== Emiliania huxleyi proteins changed by 100 ng/ml HHQ for 72 h (1 to 306 of 919) ==

The bacterial quorum-sensing signal 2-heptyl-4-quinolone (HHQ), produced by marine Pseudoalteromonas and Pseudomonas species, puts the coccolithophore Emiliania huxleyi into a reversible state with neither cell division nor death. Axenic CCMP2090 cultures were treated with 100 ng/ml HHQ or the DMSO vehicle, and whole-cell proteomes were compared after 72 h. Cell-cycle assays in the study place the arrest in S phase, the stage of DNA replication.

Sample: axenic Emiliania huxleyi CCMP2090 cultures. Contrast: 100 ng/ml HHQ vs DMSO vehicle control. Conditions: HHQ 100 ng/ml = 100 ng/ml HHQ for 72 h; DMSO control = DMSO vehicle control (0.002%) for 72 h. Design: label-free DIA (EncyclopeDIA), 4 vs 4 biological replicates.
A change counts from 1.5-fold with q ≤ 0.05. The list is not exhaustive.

Of 4323 proteins compared, 476 were higher and 443 lower in “HHQ 100 ng/ml” than in “DMSO control”.

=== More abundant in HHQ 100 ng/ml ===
* EMIHUDRAFT_68288, Flavodoxin-like domain-containing protein | 32×
* EMIHUDRAFT_438260, Thiaminase-2/PQQC domain-containing protein | 31×
* NRT1, Putative nitrate transporter | 27×
* EMIHUDRAFT_448066, VWFD domain-containing protein | 20×
* EMIHUDRAFT_432589, Palmitoyl-protein thioesterase 1 | 20×
* EMIHUDRAFT_430115, Tyrosine specific protein phosphatases domain-containing protein | 19×
* EMIHUDRAFT_106050, DNA helicase | 17×
* EMIHUDRAFT_432014, Uncharacterized protein | 16×
* MCM7, DNA replication licensing factor MCM7 | 16×
* EMIHUDRAFT_371857, Kazal-like domain-containing protein | 15×
* EMIHUDRAFT_40909, DNA replication licensing factor MCM4 | 15×
* EMIHUDRAFT_62542, DNA replication licensing factor MCM2 | 14×
* EMIHUDRAFT_449516, Uncharacterized protein | 14×
* EMIHUDRAFT_240920, Uncharacterized protein | 14×
* EMIHUDRAFT_470725, Dipeptidase | 13×
* EMIHUDRAFT_436109, F5/8 type C domain-containing protein | 12×
* EMIHUDRAFT_441011, Beta-lactamase-related domain-containing protein | 12×
* EMIHUDRAFT_471253, Replication protein A subunit | 12×
* EMIHUDRAFT_436006, Threonylcarbamoyl-AMP synthase | 11×
* EMIHUDRAFT_457242, Dimethylglycine dehydrogenase | 11×
* EMIHUDRAFT_369425, Putative mitochondrial chaperone BCS1 | 11×
* EMIHUDRAFT_123915, Uncharacterized protein | 10×
* EMIHUDRAFT_441108, Uncharacterized protein | 9.9×
* EMIHUDRAFT_58171, protein-tyrosine-phosphatase | 9.9×
* EMIHUDRAFT_200297, DNA helicase | 9.4×
* EMIHUDRAFT_448670, Uncharacterized protein | 9.1×
* EMIHUDRAFT_464665, Short/branched chain specific acyl-CoA dehydrogenase, mitochondrial | 9×
* PEPCK_1, phosphoenolpyruvate carboxykinase (ATP) | 8.6×
* EMIHUDRAFT_415770, Putative ABC transporter | 8.6×
* EMIHUDRAFT_465281, Helicase ATP-binding domain-containing protein | 8.4×
* EMIHUDRAFT_233634, DNA replication licensing factor MCM6 | 8.3×
* EMIHUDRAFT_433014, von Willebrand factor type A domain-containing protein | 8.1×
* EMIHUDRAFT_442264, AAA+ ATPase domain-containing protein | 8×
* EMIHUDRAFT_444279, Choice-of-anchor I domain-containing protein | 7.9×
* EMIHUDRAFT_61543, FAD/NAD(P)-binding domain-containing protein | 7.9×
* EMIHUDRAFT_253067, ABC transporter domain-containing protein | 7.8×
* EMIHUDRAFT_199323, Calponin-homology (CH) domain-containing protein | 7.8×
* EMIHUDRAFT_433710, Uncharacterized protein | 7.5×
* EMIHUDRAFT_213710, Uncharacterized protein | 7.3×
* POLA2, DNA polymerase alpha subunit B | 7×
* EMIHUDRAFT_248144, Tyrosine specific protein phosphatases domain-containing protein | 7×
* EMIHUDRAFT_118474, Diphthine--ammonia ligase | 6.6×
* EMIHUDRAFT_462187, Myosin | 6.4×
* EMIHUDRAFT_458954, Uncharacterized protein | 6.4×
* EMIHUDRAFT_309124, GTP cyclohydrolase II | 6.4×
* EMIHUDRAFT_357028, Uncharacterized protein | 6.3×
* EMIHUDRAFT_437431, Uncharacterized protein | 6.2×
* EMIHUDRAFT_359202, Uncharacterized protein | 6.2×
* EMIHUDRAFT_455974, NADAR domain-containing protein | 6.1×
* EMIHUDRAFT_109287, Sideroflexin | 6.1×
* EMIHUDRAFT_440322, ABC transporter domain-containing protein | 6×
* EMIHUDRAFT_460895, Uncharacterized protein | 6×
* EMIHUDRAFT_259315, Ribonucleotide reductase large subunit C-terminal domain-containing protein | 5.9×
* EMIHUDRAFT_436140, Band 7 domain-containing protein | 5.8×
* EMIHUDRAFT_448681, Protein kinase domain-containing protein | 5.8×
* EMIHUDRAFT_460747, NADP-dependent oxidoreductase domain-containing protein | 5.8×
* EMIHUDRAFT_237066, Uncharacterized protein | 5.5×
* EMIHUDRAFT_212824, Ribonucleotide reductase large subunit C-terminal domain-containing protein | 5.5×
* EMIHUDRAFT_315428, Uncharacterized protein | 5.4×
* EMIHUDRAFT_204032, Uncharacterized protein | 5.4×
* EMIHUDRAFT_447063, Phytanoyl-CoA dioxygenase | 5.4×
* EMIHUDRAFT_439600, WW domain-containing protein | 5.4×
* EMIHUDRAFT_228381, Uncharacterized protein | 5.4×
* EMIHUDRAFT_461645, Glycoside hydrolase family 2 catalytic domain-containing protein | 5.3×
* EMIHUDRAFT_362356, Uncharacterized protein | 5.2×
* EMIHUDRAFT_442605, VWFA domain-containing protein | 5.2×
* EMIHUDRAFT_434976, Cytochrome P450 | 5.1×
* EMIHUDRAFT_96164, CRAL-TRIO domain-containing protein | 5×
* AEP1, Asparaginyl endopeptidase | 5×
* EMIHUDRAFT_433762, Glutamate/phenylalanine/leucine/valine/L-tryptophan dehydrogenase C-terminal domain-containing protein | 4.9×
* EMIHUDRAFT_219480, FHA domain-containing protein | 4.9×
* EMIHUDRAFT_429077, ATP-binding cassette transporter | 4.8×
* EMIHUDRAFT_232391, peptidylprolyl isomerase | 4.7×
* EMIHUDRAFT_349815, Aldehyde dehydrogenase | 4.7×
* EMIHUDRAFT_206896, Uncharacterized protein | 4.7×
* EMIHUDRAFT_446652, Peptidase C1A papain C-terminal domain-containing protein | 4.7×
* EMIHUDRAFT_469945, VWFA domain-containing protein | 4.6×
* EMIHUDRAFT_463142, SWIM-type domain-containing protein | 4.6×
* EMIHUDRAFT_426446, CAAX prenyl protease | 4.5×
* EMIHUDRAFT_434963, PH domain-containing protein | 4.5×
* EMIHUDRAFT_449324, Uncharacterized protein | 4.5×
* EMIHUDRAFT_202875, Mini-chromosome maintenance complex-binding protein | 4.5×
* EMIHUDRAFT_358471, Peptidase A1 domain-containing protein | 4.3×
* EMIHUDRAFT_432606, Succinate-semialdehyde dehydrogenase [NAD(P)] | 4.3×
* EMIHUDRAFT_201560, Uncharacterized protein | 4.3×
* EMIHUDRAFT_443353, Uncharacterized protein | 4.3×
* EMIHUDRAFT_200201, EF-hand domain-containing protein | 4.3×
* SPK1, Putative sphingosine kinase 1 | 4.3×
* EMIHUDRAFT_450890, Uncharacterized protein | 4.2×
* EMIHUDRAFT_454043, PLA2c domain-containing protein | 4.2×
* EMIHUDRAFT_452597, Aconitate hydratase | 4.1×
* EMIHUDRAFT_99665, Peptidase C1A papain C-terminal domain-containing protein | 4.1×
* EMIHUDRAFT_459681, Beta-lactamase-related domain-containing protein | 4.1×
* EMIHUDRAFT_443039, PA domain-containing protein | 4×
* EMIHUDRAFT_439552, 3-ketoacyl-CoA synthase | 4×
* EMIHUDRAFT_433035, Sulfite oxidase | 4×
* EMIHUDRAFT_228819, DUF2087 domain-containing protein | 4×
* EMIHUDRAFT_449088, Receptor L-domain domain-containing protein | 4×
* EMIHUDRAFT_470197, Uncharacterized protein | 3.9×
* EMIHUDRAFT_436971, Uncharacterized protein | 3.9×
* NAD-ME_1, Mitochondrial malic enzyme | 3.8×
* EMIHUDRAFT_440481, Acyl-coenzyme A oxidase | 3.8×
* EMIHUDRAFT_436821, Uncharacterized protein | 3.8×
* EMIHUDRAFT_430601, ABC transporter | 3.7×
* PDK2, Protein-serine/threonine kinase | 3.7×
* EMIHUDRAFT_443543, Uncharacterized protein | 3.7×
* EMIHUDRAFT_437163, Peptidase C1A papain C-terminal domain-containing protein | 3.7×
* EMIHUDRAFT_432907, Glutathione S-transferase | 3.7×
* EMIHUDRAFT_439928, Uncharacterized protein | 3.7×
* EMIHUDRAFT_467542, Peptidase S1 domain-containing protein | 3.7×
* EMIHUDRAFT_355058, Peptidase C1A papain C-terminal domain-containing protein | 3.7×
* EMIHUDRAFT_439209, Sigma 54 modulation/S30EA ribosomal protein C-terminal domain-containing protein | 3.6×
* EMIHUDRAFT_465907, Uncharacterized protein | 3.6×
* EMIHUDRAFT_418276, ATP-dependent DNA helicase | 3.6×
* EMIHUDRAFT_197126, DUS-like FMN-binding domain-containing protein | 3.6×
* EMIHUDRAFT_311906, Carboxypeptidase | 3.5×
* EMIHUDRAFT_245388, Uncharacterized protein | 3.5×
* EMIHUDRAFT_435150, Uncharacterized protein | 3.5×
* EMIHUDRAFT_352537, Cyclic nucleotide-binding domain-containing protein | 3.5×
* EMIHUDRAFT_216044, Uncharacterized protein | 3.5×
* EMIHUDRAFT_463630, Blue (type 1) copper domain-containing protein | 3.5×
* EMIHUDRAFT_435778, Long-chain specific acyl-CoA dehydrogenase | 3.3×
* EMIHUDRAFT_432670, DNL-type domain-containing protein | 3.3×
* EMIHUDRAFT_459824, Uncharacterized protein | 3.3×
* EMIHUDRAFT_357156, Uncharacterized protein | 3.3×
* EMIHUDRAFT_368369, Methyltransferase | 3.2×
* EMIHUDRAFT_446462, PDZ domain-containing protein | 3.2×
* EMIHUDRAFT_432925, RING-CH-type domain-containing protein | 3.2×
* EMIHUDRAFT_457507, PH domain-containing protein | 3.2×
* EMIHUDRAFT_445015, Superoxide dismutase | 3.2×
* EMIHUDRAFT_451995, PX domain-containing protein | 3.2×
* ICL1, Isocitrate lyase | 3.2×
* EMIHUDRAFT_431771, AAA+-type ATPase | 3.2×
* EMIHUDRAFT_371630, HhH-GPD domain-containing protein | 3.2×
* EMIHUDRAFT_461387, Protein kinase domain-containing protein | 3.1×
* RFC1, Putative clamp loader replication factor C subunit 1 | 3.1×
* EMIHUDRAFT_220181, Sulfotransferase domain-containing protein | 3.1×
* EMIHUDRAFT_435247, Uncharacterized protein | 3.1×
* EMIHUDRAFT_63987, Glutathione reductase | 3×
* EMIHUDRAFT_413815, Flavin-containing monooxygenase | 3×
* EMIHUDRAFT_438642, Putative ABC transporter | 3×
* EMIHUDRAFT_465579, phosphoglycerate mutase (2,3-diphosphoglycerate-dependent) | 3×
* EMIHUDRAFT_453976, 3'(2'),5'-bisphosphate nucleotidase | 3×
* EMIHUDRAFT_101254, Uncharacterized protein | 3×
* EMIHUDRAFT_444047, Uncharacterized protein | 3×
* EMIHUDRAFT_437142, aldehyde dehydrogenase (NAD(+)) | 3×
* EMIHUDRAFT_354643, Inosine/uridine-preferring nucleoside hydrolase domain-containing protein | 2.9×
* EMIHUDRAFT_54868, Prenyl transferase | 2.9×
* EMIHUDRAFT_436388, Thioredoxin domain-containing protein | 2.9×
* EMIHUDRAFT_461605, NADPH--hemoprotein reductase | 2.9×
* EMIHUDRAFT_448597, Malate dehydrogenase | 2.8×
* EMIHUDRAFT_426843, non-specific serine/threonine protein kinase | 2.8×
* POLD2, DNA polymeras-like protein subunit POLD2 | 2.8×

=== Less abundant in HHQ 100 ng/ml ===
* EMIHUDRAFT_217295, Uncharacterized protein | 31×
* EMIHUDRAFT_468725, Plus3 domain-containing protein | 15×
* EMIHUDRAFT_103787, Uncharacterized protein | 14×
* EMIHUDRAFT_461585, YrhK domain-containing protein | 14×
* EMIHUDRAFT_204278, Myb-like domain-containing protein | 14×
* EMIHUDRAFT_109378, Uncharacterized protein | 13×
* EMIHUDRAFT_451704, Sugar phosphate transporter domain-containing protein | 11×
* EMIHUDRAFT_415391, MI domain-containing protein | 11×
* EMIHUDRAFT_462815, DNA topoisomerase 1 | 11×
* EMIHUDRAFT_466244, Uncharacterized protein | 10×
* EMIHUDRAFT_240471, Srp40 C-terminal domain-containing protein | 9.5×
* EMIHUDRAFT_435990, Light harvesting protein | 9.3×
* VDE2, Violaxanthin de-epoxidase | 9.3×
* EMIHUDRAFT_453035, FAD dependent oxidoreductase domain-containing protein | 8.8×
* EMIHUDRAFT_95701, SAP domain-containing protein | 8.6×
* EMIHUDRAFT_237390, Zinc finger C2H2 LYAR-type domain-containing protein | 8.2×
* EMIHUDRAFT_373640, Headcase N-terminal domain-containing protein | 8.1×
* EMIHUDRAFT_434360, Uncharacterized protein | 8×
* EMIHUDRAFT_101489, HMG box domain-containing protein | 7.8×
* EMIHUDRAFT_199070, Beta-lactamase-related domain-containing protein | 7.7×
* EMIHUDRAFT_460669, Nucleoplasmin-like domain-containing protein | 7.6×
* EMIHUDRAFT_422850, RanBP2-type domain-containing protein | 7.5×
* EMIHUDRAFT_217694, Homeobox domain-containing protein | 7.4×
* EMIHUDRAFT_211251, Uncharacterized protein | 7.3×
* EMIHUDRAFT_213515, Uncharacterized protein | 7.1×
* EMIHUDRAFT_197644, SAM-dependent MTase RsmB/NOP-type domain-containing protein | 7×
* EMIHUDRAFT_355533, Translation initiation factor IF2/IF5 domain-containing protein | 6.9×
* EMIHUDRAFT_455093, H/ACA ribonucleoprotein complex subunit 2 | 6.8×
* EMIHUDRAFT_112513, PROP1-like PPR domain-containing protein | 6.8×
* EMIHUDRAFT_457412, Uncharacterized protein | 6.6×
* EMIHUDRAFT_461703, Choice-of-anchor I domain-containing protein | 6.5×
* EMIHUDRAFT_436484, Retinol dehydrogenase | 6.5×
* EMIHUDRAFT_66324, Eukaryotic translation initiation factor 5B | 6.5×
* EMIHUDRAFT_349421, ZZ-type domain-containing protein | 6.3×
* EMIHUDRAFT_441029, RRM domain-containing protein | 6.2×
* EMIHUDRAFT_214001, Uncharacterized protein | 6.1×
* EMIHUDRAFT_459231, Leucine-rich repeat-containing N-terminal plant-type domain-containing protein | 6×
* EMIHUDRAFT_118897, Uncharacterized protein | 5.7×
* EMIHUDRAFT_246282, Uncharacterized protein | 5.7×
* EMIHUDRAFT_309902, Fatty acid desaturase domain-containing protein | 5.7×
* EMIHUDRAFT_109829, AB hydrolase-1 domain-containing protein | 5.6×
* EMIHUDRAFT_201423, Secreted protein | 5.5×
* EMIHUDRAFT_419013, Protein kinase domain-containing protein | 5.1×
* EMIHUDRAFT_233138, Uncharacterized protein | 5×
* EMIHUDRAFT_439170, Immune mapped protein 2 N-terminal domain-containing protein | 4.7×
* PKS3, Polyketide synthase | 4.7×
* EMIHUDRAFT_435809, Uncharacterized protein | 4.4×
* EMIHUDRAFT_315105, Uncharacterized protein | 4.4×
* EMIHUDRAFT_49436, RRM domain-containing protein | 4.3×
* EMIHUDRAFT_100529, Cation/H+ exchanger transmembrane domain-containing protein | 4.1×
* EMIHUDRAFT_215904, PDZ domain-containing protein | 4.1×
* EMIHUDRAFT_95245, Nucleolar complex protein 2 | 4.1×
* EMIHUDRAFT_465598, Eukaryotic translation initiation factor 3 subunit C N-terminal domain-containing protein | 4.1×
* EMIHUDRAFT_460946, Amino acid transporter transmembrane domain-containing protein | 4×
* EMIHUDRAFT_106738, ShKT domain-containing protein | 4×
* EMIHUDRAFT_216021, PSP proline-rich domain-containing protein | 4×
* EMIHUDRAFT_115029, EF-hand domain-containing protein | 4×
* EMIHUDRAFT_213130, Right handed beta helix domain-containing protein | 3.9×
* EMIHUDRAFT_468548, Uncharacterized protein | 3.9×
* EMIHUDRAFT_108051, K Homology domain-containing protein | 3.8×
* EMIHUDRAFT_433309, Proliferation-associated protein 2G4 | 3.8×
* AMT8, Ammonium transporter | 3.8×
* EMIHUDRAFT_450146, Myosin motor domain-containing protein | 3.8×
* EMIHUDRAFT_454147, Fatty acid desaturase domain-containing protein | 3.7×
* EMIHUDRAFT_421474, Uncharacterized protein | 3.7×
* EMIHUDRAFT_354741, 40S ribosomal protein S6 | 3.7×
* EMIHUDRAFT_452764, N(6)-L-threonylcarbamoyladenine synthase | 3.6×
* EMIHUDRAFT_249939, PCI domain-containing protein | 3.6×
* EMIHUDRAFT_447532, Uncharacterized protein | 3.6×
* EMIHUDRAFT_461839, Alcohol dehydrogenase-like N-terminal domain-containing protein | 3.5×
* EMIHUDRAFT_227792, Exostosin GT47 domain-containing protein | 3.4×
* EMIHUDRAFT_311681, Heat shock protein 70 | 3.4×
* EMIHUDRAFT_427424, J domain-containing protein | 3.4×
* EMIHUDRAFT_243977, Uncharacterized protein | 3.4×
* EMIHUDRAFT_250725, Uncharacterized protein | 3.4×
* EMIHUDRAFT_108014, Guanine nucleotide-binding protein-like 3 N-terminal domain-containing protein | 3.4×
* EMIHUDRAFT_469449, W2 domain-containing protein | 3.3×
* EMIHUDRAFT_448732, Uncharacterized protein | 3.3×
* EMIHUDRAFT_463399, FERM domain-containing protein | 3.3×
* EMIHUDRAFT_419394, RRM domain-containing protein | 3.3×
* EMIHUDRAFT_463715, Uncharacterized protein | 3.3×
* EMIHUDRAFT_426064, Casein kinase II subunit beta | 3.3×
* EMIHUDRAFT_453908, Uncharacterized protein | 3.2×
* EMIHUDRAFT_369160, GST C-terminal domain-containing protein | 3.2×
* EMIHUDRAFT_457586, LisH domain-containing protein | 3.2×
* EMIHUDRAFT_433938, Uncharacterized protein | 3.2×
* EMIHUDRAFT_467805, Uncharacterized protein | 3.2×
* Lhcf54, Light harvesting protein | 3.2×
* EMIHUDRAFT_217376, Uncharacterized protein | 3.2×
* EMIHUDRAFT_450040, Uncharacterized protein | 3.2×
* EMIHUDRAFT_464698, histidine kinase | 3.1×
* EMIHUDRAFT_437979, Rieske domain-containing protein | 3.1×
* EMIHUDRAFT_434306, HMG box domain-containing protein | 3.1×
* EMIHUDRAFT_365923, phosphoserine phosphatase | 3.1×
* EMIHUDRAFT_463550, Major facilitator superfamily (MFS) profile domain-containing protein | 3.1×
* EMIHUDRAFT_120259, Bicarbonate transporter-like transmembrane domain-containing protein | 3×
* EMIHUDRAFT_199561, HTH myb-type domain-containing protein | 3×
* EMIHUDRAFT_424489, Uncharacterized protein | 3×
* EMIHUDRAFT_360952, Uncharacterized protein | 3×
* EMIHUDRAFT_462917, Glutamyl-tRNA reductase | 3×
* EMIHUDRAFT_449655, Ubiquitin carboxyl-terminal hydrolase | 2.9×
* EMIHUDRAFT_453644, Uncharacterized protein | 2.9×
* EMIHUDRAFT_434886, Nucleolar protein 56 | 2.9×
* EMIHUDRAFT_109685, Uncharacterized protein | 2.9×
* EMIHUDRAFT_438229, SPX domain-containing protein | 2.9×
* EMIHUDRAFT_106715, RAP domain-containing protein | 2.9×
* EMIHUDRAFT_437046, Uncharacterized protein | 2.9×
* EMIHUDRAFT_72853, asparagine synthase (glutamine-hydrolyzing) | 2.9×
* EMIHUDRAFT_71934, RRM domain-containing protein | 2.9×
* EMIHUDRAFT_432263, ABC1 atypical kinase-like domain-containing protein | 2.9×
* EMIHUDRAFT_468503, Fe2OG dioxygenase domain-containing protein | 2.8×
* EMIHUDRAFT_470649, NIF3-like protein | 2.8×
* EMIHUDRAFT_349830, ABC1 atypical kinase-like domain-containing protein | 2.8×
* EMIHUDRAFT_453232, Uncharacterized protein | 2.8×
* EMIHUDRAFT_449273, Neurotransmitter-gated ion-channel ligand-binding domain-containing protein | 2.8×
* EMIHUDRAFT_204568, peptidylprolyl isomerase | 2.8×
* EMIHUDRAFT_435044, Uncharacterized protein | 2.8×
* EMIHUDRAFT_420248, Uncharacterized protein | 2.8×
* EMIHUDRAFT_461587, Uncharacterized protein | 2.8×
* EMIHUDRAFT_77213, Ribosomal protein L19 | 2.7×
* EMIHUDRAFT_469213, Choice-of-anchor I domain-containing protein | 2.7×
* EMIHUDRAFT_115877, PPIase cyclophilin-type domain-containing protein | 2.7×
* MAPK6, Mitogen-activated protein kinase | 2.7×
* EMIHUDRAFT_74571, non-specific serine/threonine protein kinase | 2.7×
* EMIHUDRAFT_469919, START domain-containing protein | 2.7×
* EMIHUDRAFT_229044, Uncharacterized protein | 2.7×
* EMIHUDRAFT_231208, Uncharacterized protein | 2.7×
* EMIHUDRAFT_453175, Uncharacterized protein | 2.7×
* EMIHUDRAFT_122449, Uncharacterized protein | 2.6×
* EMIHUDRAFT_231620, (R)-citramalate synthase | 2.6×
* EMIHUDRAFT_467430, Uncharacterized protein | 2.6×
* EMIHUDRAFT_443857, Uncharacterized protein | 2.6×
* EMIHUDRAFT_75659, Nop domain-containing protein | 2.6×
* EMIHUDRAFT_222903, Calcineurin-like phosphoesterase domain-containing protein | 2.6×
* EMIHUDRAFT_466294, dual-specificity kinase | 2.6×
* EMIHUDRAFT_421494, Calcium-dependent protein kinase | 2.6×
* EMIHUDRAFT_362686, RRM domain-containing protein | 2.6×
* EMIHUDRAFT_208114, PDZ GRASP-type domain-containing protein | 2.6×
* EMIHUDRAFT_46228, Pre-mRNA-splicing factor ISY1 | 2.6×
* EMIHUDRAFT_72760, Sideroflexin | 2.6×
* EMIHUDRAFT_416626, Sugar phosphate transporter domain-containing protein | 2.5×
* EMIHUDRAFT_205459, Peptidyl-prolyl cis-trans isomerase | 2.5×
* EMIHUDRAFT_309232, Ribosomal protein L37 | 2.5×
* EMIHUDRAFT_70141, RNA helicase | 2.5×
* EMIHUDRAFT_432843, Uncharacterized protein | 2.5×
* EMIHUDRAFT_440838, Uncharacterized protein | 2.5×
* EMIHUDRAFT_106310, Uncharacterized protein | 2.5×
* EMIHUDRAFT_456483, Uncharacterized protein | 2.5×
* EMIHUDRAFT_227731, Inorganic phosphate transporter | 2.5×
* EMIHUDRAFT_71113, RNA helicase | 2.4×
* EMIHUDRAFT_65967, Deoxyribodipyrimidine photo-lyase | 2.4×
* EMIHUDRAFT_469356, RRM domain-containing protein | 2.4×
* EMIHUDRAFT_100421, Uncharacterized protein | 2.4×

Replication proteins rise strongly: the licensing factors MCM2, MCM4 and MCM7, a replication protein A subunit and two DNA helicases, consistent with cells held in S phase. Falling proteins include a light-harvesting protein, violaxanthin de-epoxidase, DNA topoisomerase 1 and several likely nucleolar and RNA-processing factors such as an H/ACA ribonucleoprotein subunit and a LYAR-type zinc finger protein. Many of the largest changes are in uncharacterized or domain-only proteins whose functions are unknown.